== PA14_69980 (Putative transcriptional regulator), Pseudomonas aeruginosa ==

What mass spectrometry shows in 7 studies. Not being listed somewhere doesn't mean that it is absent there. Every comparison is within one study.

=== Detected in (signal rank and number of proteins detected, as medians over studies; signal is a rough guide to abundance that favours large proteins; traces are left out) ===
- cultured cells | no. 980 of 2600 (7 studies, 770 to 2000)

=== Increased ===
- transition to carbon starvation (immediately after switch) vs 48 h nitrogen starvation, in Pseudomonas aeruginosa UCBPP-PA14 cells in MOPS minimal medium: 1.6× (n=4)
- 24 h carbon starvation (after nitrogen starvation) vs 48 h nitrogen starvation, in Pseudomonas aeruginosa UCBPP-PA14 cells in MOPS minimal medium: 1.6× (n=4)
- nutrient-replete growth vs 48 h nitrogen starvation, in Pseudomonas aeruginosa UCBPP-PA14 cells in MOPS minimal medium: 2.6× (n=4)